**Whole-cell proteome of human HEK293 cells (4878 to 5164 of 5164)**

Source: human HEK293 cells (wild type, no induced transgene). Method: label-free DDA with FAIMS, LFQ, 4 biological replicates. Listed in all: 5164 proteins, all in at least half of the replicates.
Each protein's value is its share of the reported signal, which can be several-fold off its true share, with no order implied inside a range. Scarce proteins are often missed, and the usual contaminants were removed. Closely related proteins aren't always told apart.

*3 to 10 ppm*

| gene | accession |
| --- | --- |
| ABHD11 | Q8NFV4 |
| ABTB3 | A6QL63 |
| ACAP2 | Q15057 |
| ACP6 | Q9NPH0 |
| ADNP2 | Q6IQ32 |
| AFG1L | Q8WV93 |
| AFTPH | Q6ULP2 |
| AGRN | O00468 |
| ALG12 | Q9BV10 |
| ALKBH8 | Q96BT7 |
| AMDHD2 | Q9Y303 |
| ANTXR1 | Q9H6X2 |
| AP3S2 | P59780 |
| AP4E1 | Q9UPM8 |
| ARFGEF3 | Q5TH69 |
| ARHGAP12 | Q8IWW6 |
| ARHGEF5 | Q12774 |
| ARID3B | Q8IVW6 |
| ARMCX3 | Q9UH62 |
| ARV1 | Q9H2C2 |
| AS3MT | Q9HBK9 |
| ASAP1 | Q9ULH1 |
| ASTE1 | Q2TB18 |
| ATAD2B | Q9ULI0 |
| ATN1 | P54259 |
| ATXN3 | P54252 |
| BAK1 | Q16611 |
| BBS2 | Q9BXC9 |
| BCAR3 | O75815 |
| BEND3 | Q5T5X7 |
| BLTP2 | Q14667 |
| BLTP3B | A0JNW5 |
| BMP2K | Q9NSY1 |
| BRAF | P15056 |
| BRIP1 | Q9BX63 |
| BRSK2/BRSK1 | Q8IWQ3 |
| BTN2A1 | Q7KYR7 |
| C15orf40 | Q8WUR7 |
| CAMSAP2 | Q08AD1 |
| CARMIL2 | Q6F5E8 |
| CASTOR2 | A6NHX0 |
| CCDC90B | Q9GZT6 |
| CCNDBP1 | O95273 |
| CELSR2 | Q9HCU4 |
| CHD6 | Q8TD26 |
| CHPF2 | Q9P2E5 |
| CIBAR1 | A1XBS5 |
| CLK2 | P49760 |
| COLEC12 | Q5KU26 |
| COMMD8 | Q9NX08 |
| CPE | P16870 |
| CRBN | Q96SW2 |
| CREG1 | O75629 |
| CYHR1 | Q6ZMK1 |
| CYP20A1 | Q6UW02 |
| DCAF10 | Q5QP82 |
| DCAF11 | Q8TEB1 |
| DENND6A | Q8IWF6 |
| DERL1 | Q9BUN8 |
| DHRS13 | Q6UX07 |
| DIPK2A | Q8NDZ4 |
| DIRAS1 | O95057 |
| DMD | P11532 |
| DNMT3B | Q9UBC3 |
| DOCK1 | Q14185 |
| DOCK6 | Q96HP0 |
| DRAM2 | Q6UX65 |
| DSCC1 | Q9BVC3 |
| DYNLRB1 | Q9NP97 |
| EDEM3 | Q9BZQ6 |
| EHBP1 | Q8NDI1 |
| EI24 | O14681 |
| EIF2AK1 | Q9BQI3 |
| ENPEP | Q07075 |
| ERAP2 | Q6P179 |
| ESS2 | Q96DF8 |
| EXT2 | Q93063 |
| FAM117B | Q6P1L5 |
| FAM136A | Q96C01 |
| FAM83H | Q6ZRV2 |
| FBXL20 | Q96IG2 |
| FBXO5 | Q9UKT4 |
| FEM1B | Q9UK73 |
| FGD1 | P98174 |
| FIG4 | Q92562 |
| FIRRM | Q9NSG2 |
| GGT7 | Q9UJ14 |
| GINS2 | Q9Y248 |
| GINS3 | Q9BRX5 |
| GLB1L2 | Q8IW92 |
| GLCCI1 | Q86VQ1 |
| GMPR | P36959 |
| GNG12 | Q9UBI6 |
| GOSR2 | O14653 |
| GPAT4 | Q86UL3 |
| GPRIN1 | Q7Z2K8 |
| GRN | P28799 |
| GSDME | O60443 |
| GTF2H3 | Q13889 |
| H6PD | O95479 |
| HABP4 | Q5JVS0 |
| HAUS2 | Q9NVX0 |
| IFT70A | Q86WT1 |
| INPP5A | Q14642 |
| IRS2 | Q9Y4H2 |
| ITFG2 | Q969R8 |
| JMJD4 | Q9H9V9 |
| KAT5 | Q92993 |
| KAT8 | Q9H7Z6 |
| KHDC4 | Q7Z7F0 |
| KIAA0319L | Q8IZA0 |
| KNL1 | Q8NG31 |
| L3HYPDH | Q96EM0 |
| LRIF1 | Q5T3J3 |
| LRP4 | O75096 |
| LRP8 | Q14114 |
| LRRC8C | Q8TDW0 |
| LRRC8D | Q7L1W4 |
| LRRC8E | Q6NSJ5 |
| MAGI3 | Q5TCQ9 |
| MALSU1 | Q96EH3 |
| MAN1B1 | Q9UKM7 |
| MAP3K4 | Q9Y6R4 |
| MARS2 | Q96GW9 |
| MASTL | Q96GX5 |
| MCC | P23508 |
| MEAF6 | Q9HAF1 |
| MFGE8 | Q08431 |
| MIDEAS | Q6PJG2 |
| MITD1 | Q8WV92 |
| MLXIP | Q9HAP2 |
| MMACHC | Q9Y4U1 |
| MRPL32 | Q9BYC8 |
| MRTFB | Q9ULH7 |
| MTERF3 | Q96E29 |
| MTFR1L | Q9H019 |
| MTNAP1 | Q9BSJ5 |
| MTUS1 | Q9ULD2 |
| MYC | P01106 |
| MYD88 | Q99836 |
| MYO9A | B2RTY4 |
| NAAA | Q02083 |
| NADSYN1 | Q6IA69 |
| NAGLU | P54802 |
| NBEA | Q8NFP9 |
| NBEAL1 | Q6ZS30 |
| NBEAL2 | Q6ZNJ1 |
| NCOR2 | Q9Y618 |
| NEDD4 | P46934 |
| NEDD4L | Q96PU5 |
| NFATC1 | O95644 |
| NFIA | Q12857 |
| NFX1 | Q12986 |
| NFYB | P25208 |
| NOA1 | Q8NC60 |
| NOCT | Q9UK39 |
| NOMO1 | Q15155 |
| NPTX1 | Q15818 |
| NSMCE2 | Q96MF7 |
| OBSL1 | O75147 |
| OTUD4 | Q01804 |
| PALS1 | Q8N3R9 |
| PASK | Q96RG2 |
| PDCD6 | O75340 |
| PDZD8 | Q8NEN9 |
| PFDN1 | O60925 |
| PHF23 | Q9BUL5 |
| PIEZO1 | Q92508 |
| PIGQ | Q9BRB3 |
| PIKFYVE | Q9Y2I7 |
| PITX1/PITX3/PITX2 | P78337 |
| PKN3 | Q6P5Z2 |
| PKNOX1 | P55347 |
| PLA2G4A | P47712 |
| PLCB1 | Q9NQ66 |
| PLCG2 | P16885 |
| PLEKHA1 | Q9HB21 |
| PLEKHM2 | Q8IWE5 |
| PLXNA1 | Q9UIW2 |
| PNPLA6 | Q8IY17 |
| POLR2L | P62875 |
| POMGNT2 | Q8NAT1 |
| POMT2 | Q9UKY4 |
| POT1 | Q9NUX5 |
| PPM1L | Q5SGD2 |
| PPP2R3C | Q969Q6 |
| PSEN2/PSEN1 | P49810 |
| PSMG4 | Q5JS54 |
| PXDN | Q92626 |
| PXK | Q7Z7A4 |
| R3HCC1L | Q7Z5L2 |
| RAB28 | P51157 |
| RAB31 | Q13636 |
| RAD54L | Q92698 |
| RAD54L2 | Q9Y4B4 |
| RALBP1 | Q15311 |
| RBCK1 | Q9BYM8 |
| RBMX2 | Q9Y388 |
| RC3H1 | Q5TC82 |
| RNF123 | Q5XPI4 |
| ROBO1 | Q9Y6N7 |
| RSL24D1 | Q9UHA3 |
| RUSC1 | Q9BVN2 |
| SENP1 | Q9P0U3 |
| SESN3 | P58005 |
| SETD2 | Q9BYW2 |
| SGSH | P51688 |
| SH3BP4 | Q9P0V3 |
| SIMC1 | Q8NDZ2 |
| SIPA1 | Q96FS4 |
| SIPA1L2 | Q9P2F8 |
| SLC19A1 | P41440 |
| SLC30A1 | Q9Y6M5 |
| SLC30A6 | Q6NXT4 |
| SLC4A2 | P04920 |
| SLC7A2 | P52569 |
| SLC7A6 | Q92536 |
| SMG6 | Q86US8 |
| SMYD3 | Q9H7B4 |
| SNAP47 | Q5SQN1 |
| SNRPC | P09234 |
| SNX24 | Q9Y343 |
| SRR | Q9GZT4 |
| STK10 | O94804 |
| STK11IP | Q8N1F8 |
| STK25 | O00506 |
| SULT1A4/SULT1A3 | P0DMN0 |
| SUV39H2 | Q9H5I1 |
| TADA2B | Q86TJ2 |
| TANC2 | Q9HCD6 |
| TANGO6 | Q9C0B7 |
| TBC1D2B | Q9UPU7 |
| TBCEL | Q5QJ74 |
| TEAD4 | Q15561 |
| THEM4 | Q5T1C6 |
| TMEM41B | Q5BJD5 |
| TNIP1 | Q15025 |
| TRAPPC1 | Q9Y5R8 |
| TRAPPC9 | Q96Q05 |
| TRIM2 | Q9C040 |
| TRIM41 | Q8WV44 |
| TSC1 | Q92574 |
| TSHZ3 | Q63HK5 |
| TTC17 | Q96AE7 |
| TTC28 | Q96AY4 |
| TTC7B | Q86TV6 |
| UBL7 | Q96S82 |
| USP34 | Q70CQ2 |
| VCAN | P13611 |
| VIPAS39 | Q9H9C1 |
| VKORC1L1 | Q8N0U8 |
| WDR35 | Q9P2L0 |
| WDR47 | O94967 |
| WFS1 | O76024 |
| WWP2 | O00308 |
| ZBTB10 | Q96DT7 |
| ZBTB33 | Q86T24 |
| ZNF281 | Q9Y2X9 |
| ZNF668 | Q96K58 |
| ZNF800 | Q2TB10 |
| ZSWIM8 | A7E2V4 |

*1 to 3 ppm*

| gene | protein id |
| --- | --- |
| ACSS3 | Q9H6R3 |
| BARGIN | Q6ZT62 |
| C3orf38 | Q5JPI3 |
| CCDC134 | Q9H6E4 |
| CEP250 | Q9BV73 |
| DOCK9 | Q9BZ29 |
| EFR3A | Q14156 |
| ICE2 | Q659A1 |
| IFT140 | Q96RY7 |
| IFT52 | Q9Y366 |
| ITGB5 | P18084 |
| LRCH2 | Q5VUJ6 |
| NR2F6 | P10588 |
| P2RX4 | Q99571 |
| P3H3 | Q8IVL6 |
| PRORP | O15091 |
| RNASEL | Q05823 |
| SEPTIN10 | Q9P0V9 |
| SFMBT1 | Q9UHJ3 |
| TECPR1 | Q7Z6L1 |
| TERF1 | P54274 |
| UBOX5 | O94941 |
| UNC13B | O14795 |
| ZER1 | Q7Z7L7 |

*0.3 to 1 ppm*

| gene | accession |
| --- | --- |
| AMACR | Q9UHK6 |
| WDFY3 | Q8IZQ1 |